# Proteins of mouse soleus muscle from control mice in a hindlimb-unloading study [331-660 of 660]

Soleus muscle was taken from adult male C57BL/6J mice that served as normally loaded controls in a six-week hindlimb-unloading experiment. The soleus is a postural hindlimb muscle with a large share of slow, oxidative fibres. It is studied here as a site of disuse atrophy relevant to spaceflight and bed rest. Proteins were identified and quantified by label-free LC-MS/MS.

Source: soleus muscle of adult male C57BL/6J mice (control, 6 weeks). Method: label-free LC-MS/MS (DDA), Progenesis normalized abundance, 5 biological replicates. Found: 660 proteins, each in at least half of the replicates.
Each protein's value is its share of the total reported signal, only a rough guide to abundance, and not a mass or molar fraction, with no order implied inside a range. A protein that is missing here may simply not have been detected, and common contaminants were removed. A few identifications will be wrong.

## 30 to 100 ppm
* Ablim1 Actin-binding LIM protein 1
* Acox1 Peroxisomal acyl-coenzyme A oxidase 1
* Actn1 Alpha-actinin-1
* Adprhl1 Inactive ADP-ribosyltransferase ARH2
* Aifm1 Apoptosis-inducing factor 1, mitochondrial
* Akr1a1 Aldo-keto reductase family 1 member A1
* Akr7a2 Aflatoxin B1 aldehyde reductase member 2
* Aldh7a1 Alpha-aminoadipic semialdehyde dehydrogenase
* Ampd1 AMP deaminase 1
* Anxa11/Anxa3 Annexin A11
* Apoa1 Apolipoprotein A-I
* Asrgl1 Isoaspartyl peptidase/L-asparaginase
* Atic Bifunctional purine biosynthesis protein ATIC
* Atox1 Copper transport protein ATOX1
* Atp5mj ATP synthase F(0) complex subunit j, mitochondrial
* Bag3 BAG family molecular chaperone regulator 3
* Bckdhb 2-oxoisovalerate dehydrogenase subunit beta, mitochondrial
* Chchd2 Coiled-coil-helix-coiled-coil-helix domain-containing protein 2
* Ckb Creatine kinase B-type
* Cpt1b Carnitine O-palmitoyltransferase 1, muscle isoform
* Cryz Quinone oxidoreductase
* Ctsd Cathepsin D
* Cuta Protein CutA
* Dhrs11 Dehydrogenase/reductase SDR family member 11
* Dnpep Aspartyl aminopeptidase
* Dpysl2 Dihydropyrimidinase-related protein 2
* Dstn Destrin
* Eef1d Elongation factor 1-delta
* Ehd2 EH domain-containing protein 2
* Eif4a2 Eukaryotic initiation factor 4A-II
* Eif5a/Eif5a2 Eukaryotic translation initiation factor 5A-1
* Epdr1 Mammalian ependymin-related protein 1
* Gars1 Glycine--tRNA ligase
* Gart Trifunctional purine biosynthetic protein adenosine-3
* Grhpr Glyoxylate reductase/hydroxypyruvate reductase
* Gsn Gelsolin
* Gsr Glutathione reductase, mitochondrial
* Gstk1 Glutathione S-transferase kappa 1
* H1-4 Histone H1.4
* Hagh Hydroxyacylglutathione hydrolase, mitochondrial
* Hpx Hemopexin
* Hspb3 Heat shock protein beta-3
* Jph2 Junctophilin-2
* Kera Keratocan
* Mapk12/Mylk Mitogen-activated protein kinase 12
* Msn Moesin
* Nampt Nicotinamide phosphoribosyltransferase
* Naxe NAD(P)H-hydrate epimerase
* Ndufb6 NADH dehydrogenase [ubiquinone] 1 beta subcomplex subunit 6
* Ndufs5 NADH dehydrogenase [ubiquinone] iron-sulfur protein 5
* Nme1 Nucleoside diphosphate kinase A
* Nsfl1c NSFL1 cofactor p47
* Nutf2 Nuclear transport factor 2
* Pcbp1 Poly(rC)-binding protein 1
* Pdlim7 PDZ and LIM domain protein 7
* Pdpr Pyruvate dehydrogenase phosphatase regulatory subunit, mitochondrial
* Pgd 6-phosphogluconate dehydrogenase, decarboxylating
* Pgls 6-phosphogluconolactonase
* Phb1 Prohibitin 1
* Phb2 Prohibitin-2
* Ppm1b Protein phosphatase 1B
* Ppp1cb Serine/threonine-protein phosphatase PP1-beta catalytic subunit
* Ppp2cb Serine/threonine-protein phosphatase 2A catalytic subunit beta isoform
* Prep Prolyl endopeptidase
* Psma1 Proteasome subunit alpha type-1
* Psma2 Proteasome subunit alpha type-2
* Psma5 Proteasome subunit alpha type-5
* Psma6 Proteasome subunit alpha type-6
* Psmb6 Proteasome subunit beta type-6
* Q8VE95 UPF0598 protein C8orf82 homolog
* Rps27a Ubiquitin-ribosomal protein eS31 fusion protein
* S100a6 Protein S100-A6
* Serpina1d Alpha-1-antitrypsin 1-4
* Sh3bgr SH3 domain-binding glutamic acid-rich protein
* Stip1 Stress-induced-phosphoprotein 1
* Synpo Synaptopodin
* Taldo1 Transaldolase
* Thbs4 Thrombospondin-4
* Thop1 Thimet oligopeptidase
* Tmod4 Tropomodulin-4
* Trap1 Heat shock protein 75 kDa, mitochondrial
* Txnl1 Thioredoxin-like protein 1
* Txnrd1 Thioredoxin reductase 1, cytoplasmic
* Uchl1 Ubiquitin carboxyl-terminal hydrolase isozyme L1
* Uchl3 Ubiquitin carboxyl-terminal hydrolase isozyme L3
* Uqcrb Cytochrome b-c1 complex subunit 7
* Vapb Vesicle-associated membrane protein-associated protein B
* Vdac3 Non-selective voltage-gated ion channel VDAC3
* Ybx3 Y-box-binding protein 3
* Ywhab 14-3-3 protein beta/alpha
* Ywhah 14-3-3 protein eta

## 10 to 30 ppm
* Aars1 Alanine--tRNA ligase, cytoplasmic
* Abhd11 sn-1-specific diacylglycerol lipase ABHD11
* Acaa1b 3-ketoacyl-CoA thiolase B, peroxisomal
* Acadsb Short/branched chain specific acyl-CoA dehydrogenase, mitochondrial
* Aco1 Cytoplasmic aconitate hydratase
* Acss1 Acetyl-coenzyme A synthetase 2-like, mitochondrial
* Actb Actin, cytoplasmic 1
* Alad Delta-aminolevulinic acid dehydratase
* Aldh1a1 Aldehyde dehydrogenase 1A1
* Amacr Alpha-methylacyl-CoA racemase
* Angptl7 Angiopoietin-related protein 7
* Anxa5 Annexin A5
* Apeh Acylamino-acid-releasing enzyme
* Apoo MICOS complex subunit Mic26
* As3mt Arsenite methyltransferase
* Bphl Serine hydrolase BPHL
* Ca2 Carbonic anhydrase 2
* Camk2a/Camk2d Calcium/calmodulin-dependent protein kinase type II subunit alpha
* Cand2 Cullin-associated NEDD8-dissociated protein 2
* Cct2 T-complex protein 1 subunit beta
* Cdc37 Hsp90 co-chaperone Cdc37
* Cdc42 Cell division control protein 42 homolog
* Cdh13 Cadherin-13
* Ces1c Carboxylesterase 1C
* Cilp2 Cartilage intermediate layer protein 2
* Clybl Citramalyl-CoA lyase, mitochondrial
* Cmbl Carboxymethylenebutenolidase homolog
* Col15a1 Collagen alpha-1(XV) chain
* Comp Cartilage oligomeric matrix protein
* Cops3 COP9 signalosome complex subunit 3
* Coq7 NADPH-dependent 3-demethoxyubiquinone 3-hydroxylase, mitochondrial
* Crk Adapter molecule crk
* Dars1 Aspartate--tRNA ligase, cytoplasmic
* Ddb1 DNA damage-binding protein 1
* Ddx39b/Ddx39a Spliceosome RNA helicase Ddx39b
* Dhrs4 Dehydrogenase/reductase SDR family member 4
* Dmd Dystrophin
* Dnaja4 DnaJ homolog subfamily A member 4
* Dpp3 Dipeptidyl peptidase 3
* Dpt Dermatopontin
* Dusp3 Dual specificity protein phosphatase 3
* Dynlrb1 Dynein light chain roadblock-type 1
* Eci2 Enoyl-CoA delta isomerase 2
* Eno2 Gamma-enolase
* Eprs1 Bifunctional glutamate/proline--tRNA ligase
* Fbp2 Fructose-1,6-bisphosphatase isozyme 2
* Gc Vitamin D-binding protein
* Gdi1 Rab GDP dissociation inhibitor alpha
* Glrx5 Glutaredoxin-related protein 5, mitochondrial
* Glul Glutamine synthetase
* Gmpr GMP reductase 1
* Gpx3 Glutathione peroxidase 3
* Gstm2 Glutathione S-transferase Mu 2
* Gstm5 Glutathione S-transferase Mu 5
* H1-2 Histone H1.2
* H4c1 Histone H4
* Hdhd2 Haloacid dehalogenase-like hydrolase domain-containing protein 2
* Hnrnpa2b1 Heterogeneous nuclear ribonucleoproteins A2/B1
* Hnrnpk Heterogeneous nuclear ribonucleoprotein K
* Hsd17b8 (3R)-3-hydroxyacyl-CoA dehydrogenase
* Hspa1b Heat shock 70 kDa protein 1B
* Hspg2 Basement membrane-specific heparan sulfate proteoglycan core protein
* Iars2 Isoleucine--tRNA ligase, mitochondrial
* Isca2 Iron-sulfur cluster assembly 2 homolog, mitochondrial
* Klhl40 Kelch-like protein 40
* Kpnb1 Importin subunit beta-1
* Lamc1 Laminin subunit gamma-1
* Lap3 Cytosol aminopeptidase
* Lonp1 Lon protease homolog, mitochondrial
* Lypla1 Acyl-protein thioesterase 1
* Mavs Mitochondrial antiviral-signaling protein
* Mccc2 Methylcrotonoyl-CoA carboxylase beta chain, mitochondrial
* Mdp1 Magnesium-dependent phosphatase 1
* Me1 NADP-dependent malic enzyme
* Micos13 MICOS complex subunit MIC13
* Mpz Myelin protein P0
* Mthfd1 C-1-tetrahydrofolate synthase, cytoplasmic
* Myh7b Myosin-7B
* Myl6 Myosin light polypeptide 6
* Myoc Myocilin
* Nap1l4 Nucleosome assembly protein 1-like 4
* Ndufb3 NADH dehydrogenase [ubiquinone] 1 beta subcomplex subunit 3
* Ndufs4 NADH dehydrogenase [ubiquinone] iron-sulfur protein 4, mitochondrial
* Ndufs8 NADH dehydrogenase [ubiquinone] iron-sulfur protein 8, mitochondrial
* Nid1 Nidogen-1
* Nit2 Omega-amidase NIT2
* Nt5c3a Cytosolic 5'-nucleotidase 3A
* Oat Ornithine aminotransferase, mitochondrial
* Ola1 Obg-like ATPase 1
* Oplah 5-oxoprolinase
* Pacsin3 Protein kinase C and casein kinase II substrate protein 3
* Padi2 Protein-arginine deiminase type-2
* Pcmt1 Protein-L-isoaspartate(D-aspartate) O-methyltransferase
* Pdcd5 Programmed cell death protein 5
* Pdia3 Protein disulfide-isomerase A3
* Pdk4 [Pyruvate dehydrogenase (acetyl-transferring)] kinase isozyme 4, mitochondrial
* Pdp1 [Pyruvate dehydrogenase [acetyl-transferring]]-phosphatase 1, mitochondrial
* Pdxk Pyridoxal kinase
* Ppp1r12b Protein phosphatase 1 regulatory subunit 12B
* Ppp2r2a Serine/threonine-protein phosphatase 2A 55 kDa regulatory subunit B alpha isoform
* Ppp5c Serine/threonine-protein phosphatase 5
* Psma4 Proteasome subunit alpha type-4
* Psmb4 Proteasome subunit beta type-4
* Psmb5 Proteasome subunit beta type-5
* Psmc2 26S proteasome regulatory subunit 7
* Psmc3 26S proteasome regulatory subunit 6A
* Psmd11 26S proteasome non-ATPase regulatory subunit 11
* Ptma Prothymosin alpha
* Pura Transcriptional activator protein Pur-alpha
* Pzp Pregnancy zone protein
* Rab10/Rab35/Rab15/… Ras-related protein Rab-10
* Rab18 Ras-related protein Rab-18
* Rpl11 Large ribosomal subunit protein uL5
* Rplp0 Large ribosomal subunit protein uL10
* Scrn3 Secernin-3
* Sgcd Delta-sarcoglycan
* Slc25a11 Mitochondrial 2-oxoglutarate/malate carrier protein
* Suclg2 Succinate--CoA ligase [GDP-forming] subunit beta, mitochondrial
* Synm Synemin
* Sypl2 Synaptophysin-like protein 2
* Timm8a1 Mitochondrial import inner membrane translocase subunit Tim8 A
* Tkt Transketolase
* Tpp2 Tripeptidyl-peptidase 2
* Tst Thiosulfate sulfurtransferase
* Tuba1b Tubulin alpha-1B chain
* Txn Thioredoxin
* Uba3 NEDD8-activating enzyme E1 catalytic subunit
* Ube2l3 Ubiquitin-conjugating enzyme E2 L3
* Usp14 Ubiquitin carboxyl-terminal hydrolase 14
* Wars1 Tryptophan--tRNA ligase, cytoplasmic

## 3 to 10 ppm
* Actc1 Actin, alpha cardiac muscle 1
* Actg1 Actin, cytoplasmic 2
* Aimp2 Aminoacyl tRNA synthase complex-interacting multifunctional protein 2
* Aldh5a1 Succinate-semialdehyde dehydrogenase, mitochondrial
* Anxa1 Annexin A1
* Anxa4 Annexin A4
* Apool MICOS complex subunit Mic27
* Atp6v1a V-type proton ATPase catalytic subunit A
* Carnmt1 Carnosine N-methyltransferase
* Cct3 T-complex protein 1 subunit gamma
* Cct5 T-complex protein 1 subunit epsilon
* Cenpv Centromere protein V
* Clic1 Chloride intracellular channel protein 1
* Clip1 CAP-Gly domain-containing linker protein 1
* Cltc Clathrin heavy chain 1
* Col6a1 Collagen alpha-1(VI) chain
* Coq3 Ubiquinone biosynthesis O-methyltransferase, mitochondrial
* Coq5 2-methoxy-6-polyprenyl-1,4-benzoquinol methylase, mitochondrial
* Cpped1 Serine/threonine-protein phosphatase CPPED1
* D1Pas1 Putative ATP-dependent RNA helicase Pl10
* Dnm1l Dynamin-1-like protein
* Eif6 Eukaryotic translation initiation factor 6
* Fis1 Mitochondrial fission 1 protein
* Gcdh Glutaryl-CoA dehydrogenase, mitochondrial
* Gpd1l Glycerol-3-phosphate dehydrogenase 1-like protein
* H1-0 Histone H1.0
* Hmgcl Hydroxymethylglutaryl-CoA lyase, mitochondrial
* Hsdl2 Hydroxysteroid dehydrogenase-like protein 2
* Hsp90aa1 Heat shock protein HSP 90-alpha
* Igsf10 Immunoglobulin superfamily member 10
* Inmt Indolethylamine N-methyltransferase
* Kng1 Kininogen-1
* Lama2 Laminin subunit alpha-2
* Lamb2 Laminin subunit beta-2
* Lancl1 Glutathione S-transferase LANCL1
* Letm1 Mitochondrial proton/calcium exchanger protein
* Lmnb1 Lamin-B1
* Lmod2 Leiomodin-2
* Map4 Microtubule-associated protein 4
* Mccc1 Methylcrotonoyl-CoA carboxylase subunit alpha, mitochondrial
* Me3 NADP-dependent malic enzyme, mitochondrial
* Mpst 3-mercaptopyruvate sulfurtransferase
* Myh9 Myosin-9
* Myl4 Myosin light chain 4
* Myoz3 Myozenin-3
* Mypn Myopalladin
* Naxd ATP-dependent (S)-NAD(P)H-hydrate dehydratase
* Nefl Neurofilament light polypeptide
* Nefm Neurofilament medium polypeptide
* Nudt13 NAD(P)H pyrophosphatase NUDT13, mitochondrial
* Pafah1b1 Platelet-activating factor acetylhydrolase IB subunit beta
* Pbxip1 Pre-B-cell leukemia transcription factor-interacting protein 1
* Pc Pyruvate carboxylase, mitochondrial
* Pepd Xaa-Pro dipeptidase
* Pkia cAMP-dependent protein kinase inhibitor alpha
* Plin4 Perilipin-4
* Pmpcb Mitochondrial-processing peptidase subunit beta
* Prkaca cAMP-dependent protein kinase catalytic subunit alpha
* Psma3 Proteasome subunit alpha type-3
* Psmc4 26S proteasome regulatory subunit 6B
* Psmd2 26S proteasome non-ATPase regulatory subunit 2
* Ptgr2 Prostaglandin reductase 2
* Pygb Glycogen phosphorylase, brain form
* Rab5b Ras-related protein Rab-5B
* Rap1b Ras-related protein Rap-1b
* Rars1 Arginine--tRNA ligase, cytoplasmic
* Rbm3 RNA-binding protein 3
* Rdx Radixin
* Rpl12 Large ribosomal subunit protein uL11
* Rps18 Small ribosomal subunit protein uS13
* Rtn4ip1 NAD(P)H oxidoreductase RTN4IP1, mitochondrial
* Ryr1 Ryanodine receptor 1
* Serpina1b Alpha-1-antitrypsin 1-2
* Serpinf1 Pigment epithelium-derived factor
* Slc25a5 ADP/ATP translocase 2
* Sptan1 Spectrin alpha chain, non-erythrocytic 1
* Stac3 SH3 and cysteine-rich domain-containing protein 3
* Strap Serine-threonine kinase receptor-associated protein
* Tuba8 Tubulin alpha-8 chain
* Tubb5 Tubulin beta-5 chain
* Ube2v2 Ubiquitin-conjugating enzyme E2 variant 2
* Vwa8 von Willebrand factor A domain-containing protein 8

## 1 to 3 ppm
* C3 Complement C3
* Cct7 T-complex protein 1 subunit eta
* Cse1l Exportin-2
* Ddah2 Putative hydrolase DDAH2
* Ehd1 EH domain-containing protein 1
* Eif3a Eukaryotic translation initiation factor 3 subunit A
* Gstz1 Maleylacetoacetate isomerase
* H1-5 Histone H1.5
* Hnrnpab Heterogeneous nuclear ribonucleoprotein A/B
* Mylk2 Myosin light chain kinase 2, skeletal/cardiac muscle
* Ndufs7 NADH dehydrogenase [ubiquinone] iron-sulfur protein 7, mitochondrial
* Ppm1a Protein phosphatase 1A
* Prkacb cAMP-dependent protein kinase catalytic subunit beta
* Psmc5 26S proteasome regulatory subunit 8
* Rab1a Ras-related protein Rab-1A
* Rab5c Ras-related protein Rab-5C
* Speg Striated muscle-specific serine/threonine-protein kinase
* Sptb Spectrin beta chain, erythrocytic
* Syncrip Heterogeneous nuclear ribonucleoprotein Q
* Tmod1 Tropomodulin-1
* Xdh Xanthine dehydrogenase/oxidase

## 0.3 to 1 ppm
* Atp1a1 Sodium/potassium-transporting ATPase subunit alpha-1
* Myh11 Myosin-11
* Ptms Parathymosin
* Rab1b Ras-related protein Rab-1B

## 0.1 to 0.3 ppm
* Gnai2 Guanine nucleotide-binding protein G(i) subunit alpha-2
* Hp Haptoglobin